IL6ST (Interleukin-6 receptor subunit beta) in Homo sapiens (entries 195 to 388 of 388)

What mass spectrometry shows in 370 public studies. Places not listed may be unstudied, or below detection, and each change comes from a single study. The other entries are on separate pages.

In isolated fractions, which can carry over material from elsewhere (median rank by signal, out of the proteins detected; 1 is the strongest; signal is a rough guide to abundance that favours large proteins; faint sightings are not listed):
- MIA PaCa-2 cells, culture medium [#300 of 1100 (1 study)]
- cerebrospinal fluid, extracellular vesicles [#350 of 1300 (1 study)]
- colorectal cancer organoids, culture medium [#610 of 3700 (1 study)]
- trophectoderm stem cells, nanovesicles [#460 of 2100 (1 study)]
- MDA-MB-231 cells, culture medium [#580 of 2700 (3 studies, 580 to 790)]
- RPMI 8226 cells, cell surface [#600 of 2900 (2 studies, 530 to 680)]
- vascular smooth muscle cells, extracellular vesicles [#740 of 3900 (1 study)]
- mesenchymal stromal cells, extracellular vesicles [#570 of 2200 (1 study)]
- HF-TERT fibroblasts, cell surface (Homo sapiens with human cytomegalovirus) [#510 of 1700 (1 study)]
- bronchial epithelial cells, mucus [#810 of 4000 (1 study)]
- urine, extracellular vesicles [#680 of 2800 (2 studies, 580 to 780)]
- T128 cells, cell surface [#690 of 2800 (1 study)]
- fibroblasts, organelles (Homo sapiens with Murine respirovirus) [#1100 of 6700 (1 study)]
- L363 cells, cell surface [#800 of 3000 (1 study)]
- nasal epithelial cells, mucus [#960 of 4000 (1 study)]
- fibroblasts, organelles [#1300 of 6700 (1 study)]
- fibroblasts, nucleus (Homo sapiens with Murine respirovirus) [#1600 of 6600 (1 study)]
- IMR-90 cells, soluble fraction [#1700 of 7100 (1 study)]
- glioblastoma cells, mitochondria-associated membranes [#1900 of 7500 (1 study)]
- A549 cells, early endosomes (Homo sapiens with Influenza A virus) [#1800 of 7400 (1 study)]
- fibroblasts, nucleus [#1800 of 6600 (1 study)]
- A549 cells, late endosomes (Homo sapiens with Influenza A virus) [#1900 of 7200 (1 study)]
- engineered vascular tissue, soluble extract [#2200 of 8100 (1 study)]

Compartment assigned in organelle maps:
- plasma membrane [Flp-In 293 cells, SGBS adipocytes, SGBS preadipocytes, A549 cells]

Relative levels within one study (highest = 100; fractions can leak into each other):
- autonomic ganglia cancer cell lines 100, pleura cancer cell lines 89, central nervous system cancer cell lines 69, biliary tract cancer cell lines 49, down to haematopoietic and lymphoid cancer cell lines 13
- BT-549 cells 100, HCC1937 cells 23, HCC1569 cells 21, HCC1187 cells 19, down to MCF7 cells 13
- HCC1419 cells 100, HCC38 cells 71, T47D cells 64, MDA-MB-157 cells 58, down to MCF7 cells 31
- BT-549 cells 100, MDA-MB-231 cells 37, MDA-MB-468 cells 19, HCC1937 cells 18, down to HCC1599 cells 13
- hepatic stellate cells 100, liver sinusoidal endothelial cells 60, Kupffer cells 9
- foreskin fibroblasts 100, embryoid bodies 19, induced pluripotent stem cells 12
- foreskin fibroblasts 100, embryoid bodies 32, embryonic stem cells 27
- SUP-B15 cells cell surface 100, SEM cells cell surface 65, TOM-1 cells cell surface 59, BEL-1 cells cell surface 28, down to REH cells cell surface 14
- MHH-CALL-2 cells 100, TMD5 cells 95, SUP-B15 cells 94, COG-LL-402h cells 93, down to KOPN-8 cells 14
- SU.86.86 cells 100, COR-L24 cells 34, KYSE-270 cells 34, TT cells 19
- foreskin fibroblasts 100
- fractions of trophectoderm stem cells: extracellular vesicles 100, nanovesicles 49, whole 23
- RPE1 cells 100, U2OS cells 28, HEK293T cells 17, HCT116 cells 12
- Huh7 cells 100, HLF cells 88, HLE cells 88, PH5CH hepatocytes 81, down to SNU-182 cells 10
- PANC-1 cells 100, Panc 10.05 cells 38, AsPC-1 cells 18, HPAC cells 17, down to SW1990 cells 2
- GAMG cells 100, A549 cells 13, HepG2 cells 4, U2OS cells 2, down to HEK293 cells 1
- Huh7 cells 100, HLE cells 88, HLF cells 87, PH5CM-LTb1 cells 84, down to SNU-182 cells 10
- GIN28 cells membranes 100, GIN31 cells membranes 69, GIN8 cells membranes 68, astrocytes membranes 37
- fractions of HEK293T cells: REEP5-positive ER membrane vesicles 100, microsomes 49, whole 18
- fractions of MDA-MB-231 cells: motile vesicles 100, blebbisomes 91, small extracellular vesicles 58, large extracellular vesicles 41

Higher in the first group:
- primary human intrahepatic cholangiocytes grown in culture; 3 µM Compound X (18 h) vs DMSO vehicle: 1.5-fold (n=3)
- primary human coronary artery endothelial cells cultured for 7 days; 1% O2 vs 20% O2 for 7 days: 7-fold (n=5)
- cultured human cells (FamC set); Torin plus ATR inhibitor vs Torin alone: 2.2-fold (n=4)
- cultured human cells (FamB set); Torin plus ATR inhibitor vs Torin alone: 2.2-fold (n=4)
- cultured human cells; STM METTL3 inhibitor vs DMSO: 1.3-fold (n=4)
- normal human dermal fibroblasts cultured in vitro; conversion into adipocyte-like cells vs non-converted fibroblasts: 1.9-fold (n=6)
- embryoid bodies differentiated from human HS980 embryonic stem cells vs human HS980 embryonic stem cells; embryoid body differentiation vs undifferentiated stem cells: 1.5-fold (n=3)
- conditioned medium of patient-derived human glioblastoma cell lines MGG4, MGG6 and MGG8; differentiated glioma cells vs glioma stem-like cells: 4.5-fold (n=3)
- patient-derived GNS166 glioma stem cells cultured as adherent neural stem cell cultures; 5 µM FRB44 vs untreated: 1.6-fold (n=4)
- human Hap1 cells; chloroquine vs untreated: 4.1-fold (n=2)
- human Hap1 cells; chloroquine vs untreated, both DDI2 knockout: 3.6-fold (n=2)
- human HCT-116 colon cancer cells; CB039 (24 h) vs DMSO: 1.6-fold (n=4)
- human HEK293 cells; AOX expression in COX6B1 knockout vs COX6B1 knockout: 1.9-fold (n=3)
- human HEK293T cells; chronic heat stress 39 °C for 1 day vs 37 °C, wild type: 1.8-fold (n=3)
- human HEK293T cells; MG132 vs DMSO in complete medium: 2.1-fold (n=4)
- human HEK293T cells; MG132 vs DMSO in cysteine-free medium: 1.7-fold (n=4)
- lysosomes purified from human HEK293T cells; LYSET knockout vs wild type: 3.3-fold (n=3)
- human HFFF-TERT fibroblasts; MG132 (from 2 h after infection) vs no MG132, in vaccinia virus infection at 12 h: 1.6-fold (n=3)
- human HMC3 microglial cells; Torin2 (24 h) vs DMSO: 1.5-fold (n=3)
- human HT-1080 fibrosarcoma cells; RSL3 vs vehicle (DMSO): 1.5-fold (n=3)
- human Huh7 hepatoma cells; 10 mM FAC vs untreated: 2.2-fold (n=4)
- human Huh7 hepatoma cells; 10 mM FAC with copper vs untreated: 2-fold (n=4)
- induced hepatocytes differentiated from human iPSCs in culture vs human induced pluripotent stem cells; induced hepatocytes vs iPSCs, both control: 15-fold (n=5)
- human iPSC-derived cardiomyocytes; day 60 vs day 5 of maturation, cTnC D65A mutant: 2.9-fold (n=3)
- human induced pluripotent stem cells differentiated into keratinocytes in culture; day 17 of differentiation vs day 0: 2.6-fold (n=5)
- human Ff-I01 iPSCs differentiated into hepatocyte-like cells in 2D culture; day 9 of differentiation vs day 0 iPSCs: 2.2-fold (n=3)
- human Ff-I01 iPSCs differentiated into hepatocyte-like cells in 2D culture; day 11 of differentiation vs day 0 iPSCs: 8.6-fold (n=3)
- human Ff-I01 iPSCs differentiated into hepatocyte-like cells in 2D culture; day 13 of differentiation vs day 0 iPSCs: 15-fold (n=3)
- human Ff-I01 iPSCs differentiated into hepatocyte-like cells in 2D culture; day 17 of differentiation vs day 0 iPSCs: 13-fold (n=2)
- human Ff-I01 iPSCs differentiated into hepatocyte-like cells in 2D culture; day 21 of differentiation vs day 0 iPSCs: 8-fold (n=3)
- human K029A melanoma cells; pitavastatin (24 h) vs DMSO, in BRAF-inhibitor resistant cells: 2-fold (n=3)
- human K029A melanoma cells; chronic BRAF-inhibitor resistant vs parental, both DMSO-treated: 1.7-fold (n=3)
- chronically BRAF-inhibitor adapted human K029A melanoma cells; pitavastatin (24 h) vs DMSO, in LacZ-expressing cells: 1.5-fold (n=3)
- lysosomes isolated by Lyso-IP from human K562 CRISPRi cells (total lysosomal extract); ATP6V1E1 knockdown vs non-targeting control: 9.3-fold (n=3)
- human KGN granulosa tumor cells; 50 µM forskolin (24 h) vs ethanol solvent control: 2.2-fold (n=3)
- membrane proteins from human lung adenocarcinoma cell lines; CL1-5 cell line vs CL1-0 cell line: quantified only in CL1-5 (n=3)
- human LX2 hepatic stellate cells; A-83-01 vs no inhibitor, both with TGFb: 1.8-fold (n=3)
- human MDA-MB-231 breast cancer cells; PLXNB2 siRNA knockdown vs control siRNA, both as clusters: 1.9-fold (n=3)
- human MDA-MB-231 triple-negative breast cancer cells; cisplatin-resistant vs cisplatin-sensitive: 2.4-fold (n=3)
- human MDA-MB-231 breast cancer cells; palbociclib (7 days) vs DMSO, in serum-containing medium: 2-fold (n=2)
- human MDA-MB-231 breast cancer cells; palbociclib (7 days) vs DMSO, serum-free medium for the last 24 h: 1.3-fold (n=3)
- human MM1.S multiple myeloma cells; dexamethasone vs solvent control: 3.3-fold (n=4)
- human MM1.S multiple myeloma cells; dexamethasone plus spironolactone 10 µM vs solvent control: 2.4-fold (n=4)
- human PANC-1 pancreatic cancer cells; RMC-7977 (168 h) vs DMSO: 1.5-fold (n=3)
- conditioned medium of placenta-derived mesenchymal stromal cells from human donors; IL-1β priming vs unprimed: 1.6-fold (n=3)
- human induced pluripotent stem cell-derived retinal pigment epithelium monolayers; 12 h after enzymatic dissociation vs undissociated monolayer: 1.4-fold (n=3)
- human SH-SY5Y neuroblastoma cells; differentiation for 10 days vs undifferentiated, wild type: 2.8-fold (n=3)
- human SU-DHL-6 diffuse large B cell lymphoma cells; DOT1L inhibitor plus EZH2 inhibitor vs DMSO: quantified only in Combination (n=4)
- small extracellular vesicles from human triple-negative breast cancer cells; chloroquine vs untreated: 1.6-fold (n=3)
- small extracellular vesicles from human triple-negative breast cancer cells; chloroquine vs untreated, both in MAP1LC3B knockout: 1.6-fold (n=2)
- human umbilical vein endothelial cells (HUVEC) cultured under flow or static conditions; oscillatory shear stress vs static: 2.2-fold (n=4)
- human UM-Chor1 chordoma cells expressing Cas9; TBXT-inhibiting DARPin D4 vs control DARPin E3_5, both with non-targeting sgRNA: 2.7-fold (n=3)
- human UM-Chor1 chordoma cells expressing Cas9; TBXT-inhibiting DARPin D4 vs control DARPin E3_5, both with IGFBP3 knockout: 1.7-fold (n=3)
- tissue-engineered human veins; reconditioning with whole blood vs decellularized: 1.6-fold (n=15)

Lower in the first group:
- human 22Rv1 prostate cancer cells vs human RWPE-1 benign prostate epithelial cells; 22Rv1 prostate cancer cells vs benign RWPE-1 cells, both in MEM: quantified only in RWPE-1 MEM (n=3)
- human A375 melanoma cells; riboflavin-deficient vs 1 µM riboflavin medium, 144 h: 2.4-fold (n=5)
- human A549 lung epithelial cells; A. baumannii outer membrane vesicles (100 μg/ml, 3 h) vs PBS: 4.3-fold (n=5)
- human A549-ACE2 cells; SARS-CoV-2 infection (24 h) vs uninfected: 1.4-fold (n=2)
- adrenal gland tissue from children; adrenocortical tumour vs normal adrenal tissue: 1.7-fold (n=32)
- albumin-depleted amniotic fluid from pregnant women; about 31-33 weeks vs about 20 weeks of gestation: 1.3-fold (n=7)
- extracellular vesicles isolated from human amniotic fluid; term vs second trimester gestation: 4.8-fold (n=6)
- surgically resected breast tissue from patients with triple-negative breast cancer; triple-negative breast tumor vs matched adjacent non-tumor tissue: 3.2-fold (n=9)
- human clear cell renal cell carcinoma (ccRCC) cell line cells; STBD1 siRNA knockdown vs control siRNA: 1.5-fold (n=3)
- CT5-3hTERT cancer-associated fibroblast spheroids; everolimus vs DMSO: 1.5-fold (n=3)
- human foreskin fibroblast line hFF; SBDS siRNA vs AllStars control siRNA, 2 days: 1.4-fold (n=3)
- human gingival fibroblasts cultured in vitro; HSV-1 infection 36 h vs 0 h: 2-fold (n=3)
- human gingival fibroblasts cultured in vitro; HSV-1 infection 48 h vs 0 h: 2.1-fold (n=3)
- human gingival fibroblasts cultured in vitro; HSV-1 infection 72 h vs 0 h: 2-fold (n=3)
- human HEK293 cells; COX6B1 knockout vs wild type: 1.7-fold (n=3)
- human HEK293 cells; SDHA knockout vs control: 2.2-fold (n=3)
- human HEK293 wild-type cells; hypoxia (1% O2, 1 week) vs normoxia (21% O2): 1.5-fold (n=3)
- human HEK cells with inducible His-tagged SPG7; doxycycline-induced SPG7 E409Q vs uninduced (DMSO): 2.1-fold (n=5)
- extracellular vesicles from human HEK-293T cells; TSPAN2 overexpression vs CD63 overexpression: quantified only in CD63 (n=3)
- human HepG2 hepatoma cells; acetaminophen plus interleukin-6 vs interleukin-6 alone: 1.9-fold (n=3)
- human HepG2 hepatoma cells; acetaminophen vs DMSO vehicle: 1.8-fold (n=3)
- human HFF-1 foreskin fibroblasts; HCMV infection (48 h) vs mock, in wild-type cells: 1.6-fold (n=4)
- human HFF-1 foreskin fibroblasts; HCMV infection (72 h) vs mock, in ZAP knockout cells: 1.7-fold (n=4)
- human HFFF-TERT fibroblasts; vaccinia virus 12 h vs 18 h mock: 1.6-fold (n=3)
- human HFFF-TERT fibroblasts; vaccinia virus 18 h vs 18 h mock: 1.9-fold (n=3)
- human HFFF-TERT fibroblasts, cell-surface glycoprotein enrichment; vaccinia virus infection (18 h) vs mock: 2.3-fold (n=2)
- human HFFF-TERT telomerase-immortalised foreskin fibroblasts; MVA infection (12 h) vs mock-infected: 2.2-fold (n=2)
- human HFFF-TERT telomerase-immortalised foreskin fibroblasts; MVA infection (18 h) vs mock-infected: 2.4-fold (n=2)
- human HFFF-TERT telomerase-immortalised foreskin fibroblasts; MVA infection with cytosine arabinoside (18 h) vs mock-infected: 1.6-fold (n=2)
- human HMC3 microglial cells; narciclasine (24 h) vs DMSO: 2.1-fold (n=3)
- human Huh7 hepatoma cells; MERS-CoV infection (24 h) vs mock: 1.4-fold (n=3)
- human induced pluripotent stem cells 201B7 vs human dermal fibroblasts HDF1388 in culture; iPSC 201B7 vs parental dermal fibroblasts: quantified only in Fibroblasts (n=3)
- human JMSU1 bladder cancer cells; erdafitinib-resistant vs parental: 1.6-fold (n=3)
- human K029A melanoma cells; pitavastatin plus GGPP vs pitavastatin alone, in BRAF-inhibitor resistant cells: 2-fold (n=3)
- immortalized human KM155C25 skeletal muscle satellite cells; differentiation day 1 (24 h) vs proliferating myoblasts (day -1): 1.3-fold (n=3)
- human LNCaP prostate cancer cells vs human RWPE-1 benign prostate epithelial cells; LNCaP prostate cancer cells vs benign RWPE-1 cells, both in MEM: quantified only in RWPE-1 MEM (n=3)
- early-stage non-small cell lung cancer tumours; squamous cell carcinoma vs adenocarcinoma: 1.5-fold (n=32)
- early-stage non-small cell lung cancer tumours; large cell carcinoma vs adenocarcinoma: 1.4-fold (n=22)
- early-stage non-small cell lung cancer tumours; large cell neuroendocrine carcinoma vs adenocarcinoma: 1.4-fold (n=10)
- conditioned medium of human LX-2 hepatic stellate cell line; TGF-β1 vs untreated: 1.6-fold (n=4)
- human MDA-MB-231 breast cancer cells; CD44 siRNA knockdown vs control: 1.5-fold (n=3)
- human MM.1S multiple myeloma cells; E14 (1 µM, 18 h) vs DMSO: 1.9-fold (n=4)
- human PC3 prostate cancer cells vs human RWPE-1 benign prostate epithelial cells; PC3 prostate cancer cells vs benign RWPE-1 cells, both in MEM: 2.2-fold (n=3)
- human PC3 cells; compound T (48 h) vs DMSO: 1.7-fold (n=3)
- human ReNcell neural stem cells differentiated into neurons; day 18 vs day 0 of neuronal induction, 3D culture: 1.4-fold (n=2)
- human RWPE-1 benign prostate epithelial cells; KSFM vs MEM culture medium in RWPE-1 cells: 2.6-fold (n=3)
- human T-5H-FC#1 myxoid liposarcoma model cells transduced with lentiviral shRNA, grown as adherent monolayer cultures; GPX1 shRNA knockdown vs non-targeting control shRNA: 2.6-fold (n=3)
- urine of adult people; CKD stage 5 vs healthy controls: 16-fold (n=6)
- urine of adult people; CKD stage 5 vs CKD stage 1: 7.5-fold (n=9)

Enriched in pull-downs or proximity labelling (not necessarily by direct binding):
- streptavidin pull-downs from human A2780 ovarian cancer cells expressing mycBirA*; mycBirA*-Rab11a vs mycBirA* alone: quantified only in Rab11a (n=4)
- streptavidin pull-downs from human A2780 ovarian cancer cells expressing mycBirA*; mycBirA*-Rab25 vs mycBirA* alone: quantified only in Rab25 (n=4)
- anti-HA pull-downs from human A549 cells constitutively expressing HA-tagged proteins; HA-calnexin pull-down vs HA tag alone, mock-infected: quantified only in CNX mock (n=4)
- streptavidin pull-downs of biotinylated proteins from CD9-knockout human A549 lung epithelial cells; CD9-TurboID vs cytosolic TurboID, 30 min biotin: quantified only in CD9 uninfected 30 min (n=3)
- streptavidin pull-downs of biotinylated proteins from CD9-knockout human A549 lung epithelial cells; CD9-TurboID vs cytosolic TurboID, 60 min biotin: quantified only in CD9 uninfected 60 min (n=3)
- streptavidin pull-downs of biotinylated proteins from CD9-knockout human A549 lung epithelial cells; CD9-TurboID vs cytosolic TurboID, 240 min biotin: quantified only in CD9 uninfected 240 min (n=3)
- surface-biotinylated proteins from immortalized human astrocyte cell line; biotin-labelled surface pull-down vs no-biotin control: quantified only in Astro biotin (n=3)
- streptavidin pull-downs of surface proximity-biotinylated proteins from human BLM melanoma cells; anti-PD-L1 proximity biotinylation pull-down vs IgG1 isotype control: 3.3-fold (n=3)
- cell surface of human 293T cells; biotinylated glycoproteins vs non-biotinylated background, parental cells: 73-fold (n=4)
- cell surface of human 293T cells; biotinylated glycoproteins vs non-biotinylated background, TECPR2 mutant cells: 64-fold (n=4)
- anti-FLAG pull-downs from human MDA-MB-231 cells; Flag-UBL3 pull-down vs Flag-UBL3 C113/114A mutant pull-down: quantified only in Flag-UBL3 (n=3)
- streptavidin pull-downs of biotinylated proteins from human MRC-5/hTERT lung fibroblasts expressing TurboID fusions; TYK2-TurboID vs TurboID-GFP-NES, both with IFN-α2 for 20 min: quantified only in TYK2 20 min (n=3)
- streptavidin pull-downs from human U87MG glioma cells; surface-biotinylated capture vs control capture, normoxia: quantified only in Surface normoxia (n=3)
- streptavidin pull-downs from human U87MG glioma cells; surface-biotinylated capture vs control capture, hypoxia: quantified only in Surface hypoxia (n=3)
- streptavidin pull-downs from human U87MG glioma cells; endocytosed biotinylated capture vs control capture, normoxia: quantified only in Endocytosed normoxia (n=3)
- streptavidin pull-downs from human U87MG glioma cells; endocytosed biotinylated capture vs control capture, hypoxia: quantified only in Endocytosed hypoxia (n=3)

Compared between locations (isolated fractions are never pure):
- Homo sapiens; embryonal carcinoma cells vs foreskin fibroblasts: quantified only in Fibroblasts (n=3)
- Homo sapiens culture medium; CAF secretome vs colorectal cancer cell secretome: 1.4-fold higher (n=9)
- Homo sapiens cardiac progenitor cells extracellular vesicles; P1 subpopulation vs unfractionated bulk sEVs: 2.1-fold higher (n=4)
- Homo sapiens cardiac progenitor cells extracellular vesicles; P2 subpopulation vs unfractionated bulk sEVs: 2-fold higher (n=4)
- Homo sapiens CD4+ T cells; membrane/organelle fraction vs cytosol, resting cells: 2-fold higher (n=3)
- Homo sapiens cerebrospinal fluid; extracellular vesicles vs input CSF: 2.3-fold lower (n=2, technical repeats)
- Homo sapiens; embryonic stem cells vs foreskin fibroblasts: quantified only in Fibroblasts (n=3)
- Homo sapiens; fibroblasts vs iPSCs: 7.3-fold higher (n=3)
- Homo sapiens; foreskin fibroblasts vs H9 embryonic stem cells: 3.7-fold higher (n=3)
- Homo sapiens; immortalized HCMEC/D3 cells vs primary HBMVEC: 2.7-fold lower (n=3)
- extracellular vesicles from human MDA-MB-231 breast cancer cells; MoVes vs small EVs: 1.8-fold higher (n=3)
- Homo sapiens trophectoderm stem cells; extracellular vesicles vs whole cell lysate: 4.6-fold higher (n=6)

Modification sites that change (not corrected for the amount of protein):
- S659 phosphorylation (P40189): human cardiac myocytes (HCM) in culture; 10% serum (10 min) vs untreated: 2.1-fold lower (n=4)
- S667 phosphorylation (P40189): human retinal pigment epithelial cells; USP7 inhibitor (2 h) vs untreated: 1.3-fold lower (n=3)
- S667 phosphorylation (P40189): human retinal pigment epithelial cells; USP7 inhibitor (4 h) vs untreated: 1.4-fold lower (n=2)
- S667 phosphorylation (P40189): human RPE1 epithelial cells; DYRK1B-SFB overexpression (doxycycline, 36 h) vs DYRK1B control line: 1.3-fold higher (n=2)
- S667 phosphorylation (P40189): human RPE-1 retinal pigment epithelial cells; DYRK1A(WT)-SFB overexpression vs parental: 1.7-fold higher (n=4)
- S667 phosphorylation (P40189): human RPE-1 retinal pigment epithelial cells; kinase-dead DYRK1A(K188R)-SFB vs wild-type DYRK1A-SFB overexpression: 1.8-fold lower (n=4)
- S710 phosphorylation (P40189): human PANC-1 pancreatic carcinoma cells; vvDD-IL2 vaccinia virus infection vs mock: 1.7-fold lower (n=4)
- S782 phosphorylation (P40189): washed blood platelets from healthy adult volunteers; CRP-XL (10 µg/ml, 5 min) vs resting: 2.4-fold higher (n=5)
- S820 phosphorylation (P40189): human MIA PaCa-2 cells; 10% serum (10 min) vs untreated: 19-fold lower (n=4)
- S820 phosphorylation (P40189): differentiated human SGBS adipocytes at day 12; 2 µM rosiglitazone vs solvent control: 1.7-fold lower (n=4)
- S825 phosphorylation (P40189): human OVCAR5 ovarian cancer cells; cisplatin for 24 h vs untreated, V5 control cells: 2.5-fold higher (n=4)
- S825 phosphorylation (P40189): human RPE-1 retinal pigment epithelial cells; kinase-dead DYRK1A(K188R)-SFB vs wild-type DYRK1A-SFB overexpression: 1.3-fold lower (n=4)
- S839 phosphorylation (P40189): washed blood platelets from healthy adult volunteers; CRP-XL (10 µg/ml, 5 min) vs resting: 3.2-fold higher (n=5)
- S839 phosphorylation (P40189): human DLD-1 cells; 10% serum (10 min) vs untreated: 50-fold higher (n=4)
- S839 phosphorylation (P40189): human retinal pigment epithelial cells; okadaic acid vs untreated: 1.5-fold higher (n=3)
- S839 phosphorylation (P40189): human RPE-1 retinal pigment epithelial cells; DYRK1A(WT)-SFB overexpression vs parental: 2.3-fold higher (n=4)
- S839 phosphorylation (P40189): human RPE-1 retinal pigment epithelial cells; kinase-dead DYRK1A(K188R)-SFB vs wild-type DYRK1A-SFB overexpression: 2-fold lower (n=4)
- S853 phosphorylation (P40189): human cardiac myocytes (HCM) in culture; 10% serum (10 min) vs untreated: 2.3-fold higher (n=4)
- S904 phosphorylation (P40189): human OVCAR-8 ovarian cancer cells; brigatinib (2.5 µM, 24 h) vs untreated: 1.9-fold higher (n=3)